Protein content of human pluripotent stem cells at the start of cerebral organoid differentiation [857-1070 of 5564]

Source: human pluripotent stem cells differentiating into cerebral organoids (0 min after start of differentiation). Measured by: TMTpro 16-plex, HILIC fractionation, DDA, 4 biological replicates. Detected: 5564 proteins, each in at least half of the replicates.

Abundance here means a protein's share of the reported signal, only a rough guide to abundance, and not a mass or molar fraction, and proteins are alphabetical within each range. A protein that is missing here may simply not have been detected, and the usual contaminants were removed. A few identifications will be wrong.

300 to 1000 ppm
{"Gene": "ACOT7", "Accession": "O00154"}
{"Gene": "ARPC1A", "Accession": "Q92747"}
{"Gene": "ASPH", "Accession": "Q12797"}
{"Gene": "ATP6V1A", "Accession": "P38606"}
{"Gene": "ATP6V1C1", "Accession": "P21283"}
{"Gene": "BCAT1", "Accession": "P54687"}
{"Gene": "CIRBP", "Accession": "Q14011"}
{"Gene": "CTNNB1", "Accession": "P35222"}
{"Gene": "CTPS1", "Accession": "P17812"}
{"Gene": "CTSC", "Accession": "P53634"}
{"Gene": "DDAH1", "Accession": "O94760"}
{"Gene": "DYNC1I2", "Accession": "Q13409"}
{"Gene": "EEA1", "Accession": "Q15075"}
{"Gene": "EIF2S1", "Accession": "P05198"}
{"Gene": "EIF3E", "Accession": "P60228"}
{"Gene": "EIF3M", "Accession": "Q7L2H7"}
{"Gene": "EIF5", "Accession": "P55010"}
{"Gene": "EML4", "Accession": "Q9HC35"}
{"Gene": "FAU", "Accession": "P62861"}
{"Gene": "FKBP10", "Accession": "Q96AY3"}
{"Gene": "G3BP2", "Accession": "Q9UN86"}
{"Gene": "GALNT2", "Accession": "Q10471"}
{"Gene": "HAT1", "Accession": "O14929"}
{"Gene": "HMGN2", "Accession": "P05204"}
{"Gene": "IDH2", "Accession": "P48735"}
{"Gene": "KNTC1", "Accession": "P50748"}
{"Gene": "MAP4K4", "Accession": "O95819"}
{"Gene": "METAP2", "Accession": "P50579"}
{"Gene": "MOGS", "Accession": "Q13724"}
{"Gene": "MSI1", "Accession": "O43347"}
{"Gene": "MYL6B", "Accession": "P14649"}
{"Gene": "NAP1L1", "Accession": "P55209"}
{"Gene": "NOLC1", "Accession": "Q14978"}
{"Gene": "NSFL1C", "Accession": "Q9UNZ2"}
{"Gene": "PAFAH1B1", "Accession": "P43034"}
{"Gene": "PCCA", "Accession": "P05165"}
{"Gene": "PDHA1", "Accession": "P08559"}
{"Gene": "PGM3", "Accession": "O95394"}
{"Gene": "PMPCA", "Accession": "Q10713"}
{"Gene": "POLD1", "Accession": "P28340"}
{"Gene": "PPP1R12A", "Accession": "O14974"}
{"Gene": "PSMA4", "Accession": "P25789"}
{"Gene": "PSMC3", "Accession": "P17980"}
{"Gene": "PUS7", "Accession": "Q96PZ0"}
{"Gene": "PYGL", "Accession": "P06737"}
{"Gene": "RBM27", "Accession": "Q9P2N5"}
{"Gene": "RFC5", "Accession": "P40937"}
{"Gene": "RPS24", "Accession": "P62847"}
{"Gene": "RPS6KA1", "Accession": "Q15418"}
{"Gene": "SCFD1", "Accession": "Q8WVM8"}
{"Gene": "SCP2", "Accession": "P22307"}
{"Gene": "SEPTIN7", "Accession": "Q16181"}
{"Gene": "SH3BGRL", "Accession": "O75368"}
{"Gene": "SNRNP70", "Accession": "P08621"}
{"Gene": "SNX5", "Accession": "Q9Y5X3"}
{"Gene": "SUB1", "Accession": "P53999"}
{"Gene": "TBCE", "Accession": "Q15813"}
{"Gene": "UBAP2L", "Accession": "Q14157"}
{"Gene": "UBE2N/UBE2NL", "Accession": "P61088"}
{"Gene": "VPS35", "Accession": "Q96QK1"}

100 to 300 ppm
{"Gene": "ACAT1", "Accession": "P24752"}
{"Gene": "ACSL3", "Accession": "O95573"}
{"Gene": "ALDH6A1", "Accession": "Q02252"}
{"Gene": "ALDOC", "Accession": "P09972"}
{"Gene": "ANP32E", "Accession": "Q9BTT0"}
{"Gene": "AP2M1", "Accession": "Q96CW1"}
{"Gene": "AP3B1", "Accession": "O00203"}
{"Gene": "ARF1/ARF3", "Accession": "P84077"}
{"Gene": "ARHGEF2", "Accession": "Q92974"}
{"Gene": "ASCC3", "Accession": "Q8N3C0"}
{"Gene": "ASH2L", "Accession": "Q9UBL3"}
{"Gene": "ASS1", "Accession": "P00966"}
{"Gene": "ATP5IF1", "Accession": "Q9UII2"}
{"Gene": "ATP5PB", "Accession": "P24539"}
{"Gene": "ATP6V1B2", "Accession": "P21281"}
{"Gene": "BAG6", "Accession": "P46379"}
{"Gene": "BCAP31", "Accession": "P51572"}
{"Gene": "BLMH", "Accession": "Q13867"}
{"Gene": "BRD3", "Accession": "Q15059"}
{"Gene": "BUB3", "Accession": "O43684"}
{"Gene": "CALM3/CALM2/CALM1", "Accession": "P0DP25"}
{"Gene": "CDK1", "Accession": "P06493"}
{"Gene": "CHD1", "Accession": "O14646"}
{"Gene": "CHERP", "Accession": "Q8IWX8"}
{"Gene": "CLASP1", "Accession": "Q7Z460"}
{"Gene": "CLINT1", "Accession": "Q14677"}
{"Gene": "COPG2", "Accession": "Q9UBF2"}
{"Gene": "COPZ1", "Accession": "P61923"}
{"Gene": "CORO1C", "Accession": "Q9ULV4"}
{"Gene": "CPSF1", "Accession": "Q10570"}
{"Gene": "CSNK2A1/CSNK2A3", "Accession": "P68400"}
{"Gene": "CSTF3", "Accession": "Q12996"}
{"Gene": "CTBP2", "Accession": "P56545"}
{"Gene": "CTR9", "Accession": "Q6PD62"}
{"Gene": "CWC27", "Accession": "Q6UX04"}
{"Gene": "DDT/DDTL", "Accession": "P30046"}
{"Gene": "DUT", "Accession": "P33316"}
{"Gene": "EIF2AK2", "Accession": "P19525"}
{"Gene": "EIF3G", "Accession": "O75821"}
{"Gene": "EIF3K", "Accession": "Q9UBQ5"}
{"Gene": "EIF4H", "Accession": "Q15056"}
{"Gene": "ENSA", "Accession": "O43768"}
{"Gene": "EPB41", "Accession": "P11171"}
{"Gene": "EPHX1", "Accession": "P07099"}
{"Gene": "ERP44", "Accession": "Q9BS26"}
{"Gene": "FIP1L1", "Accession": "Q6UN15"}
{"Gene": "FLOT2", "Accession": "Q14254"}
{"Gene": "GALNT7", "Accession": "Q86SF2"}
{"Gene": "GATD3", "Accession": "P0DPI2"}
{"Gene": "GNPDA1", "Accession": "P46926"}
{"Gene": "GOLGB1", "Accession": "Q14789"}
{"Gene": "GRHPR", "Accession": "Q9UBQ7"}
{"Gene": "H2BC21/H2BC3/H2BC17/…", "Accession": "Q16778"}
{"Gene": "HARS1", "Accession": "P12081"}
{"Gene": "HSP90AB2P", "Accession": "Q58FF8"}
{"Gene": "IDI1", "Accession": "Q13907"}
{"Gene": "IWS1", "Accession": "Q96ST2"}
{"Gene": "KIF15", "Accession": "Q9NS87"}
{"Gene": "KYAT3", "Accession": "Q6YP21"}
{"Gene": "LIG1", "Accession": "P18858"}
{"Gene": "LMAN1", "Accession": "P49257"}
{"Gene": "LRRC40", "Accession": "Q9H9A6"}
{"Gene": "LSM14A", "Accession": "Q8ND56"}
{"Gene": "LSS", "Accession": "P48449"}
{"Gene": "LUC7L3", "Accession": "O95232"}
{"Gene": "LYAR", "Accession": "Q9NX58"}
{"Gene": "MAGOH/MAGOHB", "Accession": "P61326"}
{"Gene": "MANF", "Accession": "P55145"}
{"Gene": "MARCKS", "Accession": "P29966"}
{"Gene": "MAT2B", "Accession": "Q9NZL9"}
{"Gene": "MDC1", "Accession": "Q14676"}
{"Gene": "MIA3", "Accession": "Q5JRA6"}
{"Gene": "MRTO4", "Accession": "Q9UKD2"}
{"Gene": "MYL12A/MYL12B", "Accession": "P19105"}
{"Gene": "NAXE", "Accession": "Q8NCW5"}
{"Gene": "NCBP1", "Accession": "Q09161"}
{"Gene": "NDUFS1", "Accession": "P28331"}
{"Gene": "NPC2", "Accession": "P61916"}
{"Gene": "NRAS", "Accession": "P01111"}
{"Gene": "NT5DC2", "Accession": "Q9H857"}
{"Gene": "NUDT21", "Accession": "O43809"}
{"Gene": "OSBP", "Accession": "P22059"}
{"Gene": "PACSIN2", "Accession": "Q9UNF0"}
{"Gene": "PARN", "Accession": "O95453"}
{"Gene": "PCNA", "Accession": "P12004"}
{"Gene": "PDCD10", "Accession": "Q9BUL8"}
{"Gene": "PLCB3", "Accession": "Q01970"}
{"Gene": "PMPCB", "Accession": "O75439"}
{"Gene": "PNP", "Accession": "P00491"}
{"Gene": "PODXL", "Accession": "O00592"}
{"Gene": "POLA1", "Accession": "P09884"}
{"Gene": "PPA2", "Accession": "Q9H2U2"}
{"Gene": "PPID", "Accession": "Q08752"}
{"Gene": "PPT1", "Accession": "P50897"}
{"Gene": "PRMT5", "Accession": "O14744"}
{"Gene": "PRP4K", "Accession": "Q13523"}
{"Gene": "PRPF3", "Accession": "O43395"}
{"Gene": "PSMB5", "Accession": "P28074"}
{"Gene": "PSMB7", "Accession": "Q99436"}
{"Gene": "PSMD11", "Accession": "O00231"}
{"Gene": "PSMD7", "Accession": "P51665"}
{"Gene": "PSME1", "Accession": "Q06323"}
{"Gene": "PTBP2", "Accession": "Q9UKA9"}
{"Gene": "PTCD3", "Accession": "Q96EY7"}
{"Gene": "PTMA", "Accession": "P06454"}
{"Gene": "PUM1", "Accession": "Q14671"}
{"Gene": "PWP1", "Accession": "Q13610"}
{"Gene": "RAD23B", "Accession": "P54727"}
{"Gene": "RANBP1", "Accession": "P43487"}
{"Gene": "RBBP4", "Accession": "Q09028"}
{"Gene": "RBM26", "Accession": "Q5T8P6"}
{"Gene": "RBM28", "Accession": "Q9NW13"}
{"Gene": "RBM8A", "Accession": "Q9Y5S9"}
{"Gene": "RNMT", "Accession": "O43148"}
{"Gene": "RO60", "Accession": "P10155"}
{"Gene": "RPL14", "Accession": "P50914"}
{"Gene": "RPL18A", "Accession": "Q02543"}
{"Gene": "RPL31", "Accession": "P62899"}
{"Gene": "RPL37A", "Accession": "P61513"}
{"Gene": "RPS26", "Accession": "P62854"}
{"Gene": "RRP12", "Accession": "Q5JTH9"}
{"Gene": "RTRAF", "Accession": "Q9Y224"}
{"Gene": "SAP18", "Accession": "O00422"}
{"Gene": "SARNP", "Accession": "P82979"}
{"Gene": "SDHA", "Accession": "P31040"}
{"Gene": "SF3A2", "Accession": "Q15428"}
{"Gene": "SFN", "Accession": "P31947"}
{"Gene": "SNX12", "Accession": "Q9UMY4"}
{"Gene": "SRPK1", "Accession": "Q96SB4"}
{"Gene": "STK26", "Accession": "Q8NBY1"}
{"Gene": "STRBP", "Accession": "Q96SI9"}
{"Gene": "SYAP1", "Accession": "Q96A49"}
{"Gene": "TAGLN2", "Accession": "P37802"}
{"Gene": "THOC2", "Accession": "Q8NI27"}
{"Gene": "THUMPD1", "Accession": "Q9NXG2"}
{"Gene": "TJP2", "Accession": "Q9UDY2"}
{"Gene": "TLE3", "Accession": "Q04726"}
{"Gene": "TP53BP1", "Accession": "Q12888"}
{"Gene": "TPX2", "Accession": "Q9ULW0"}
{"Gene": "TRIM24", "Accession": "O15164"}
{"Gene": "TXNL1", "Accession": "O43396"}
{"Gene": "UBE3A", "Accession": "Q05086"}
{"Gene": "UBQLN1", "Accession": "Q9UMX0"}
{"Gene": "UBR5", "Accession": "O95071"}
{"Gene": "UFL1", "Accession": "O94874"}
{"Gene": "UMPS", "Accession": "P11172"}
{"Gene": "USP11", "Accession": "P51784"}
{"Gene": "UTP14A", "Accession": "Q9BVJ6"}
{"Gene": "UTP15", "Accession": "Q8TED0"}
{"Gene": "WARS1", "Accession": "P23381"}
{"Gene": "WDR3", "Accession": "Q9UNX4"}
{"Gene": "YBX1", "Accession": "P67809"}
{"Gene": "ZFR", "Accession": "Q96KR1"}
{"Gene": "ZNF462", "Accession": "Q96JM2"}